# Felis catus 2-oxoisovalerate dehydrogenase subunit alpha (BCKDHA)

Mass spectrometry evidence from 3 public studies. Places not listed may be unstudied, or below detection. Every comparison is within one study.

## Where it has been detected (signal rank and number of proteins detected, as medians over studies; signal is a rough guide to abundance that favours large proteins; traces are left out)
- heart [#310 of 530 (1 study)]
- connective tissue [#740 of 1800 (1 study)]
- skeletal muscle [#990 of 2100 (1 study)]
- oocytes [#1600 of 3200 (1 study)]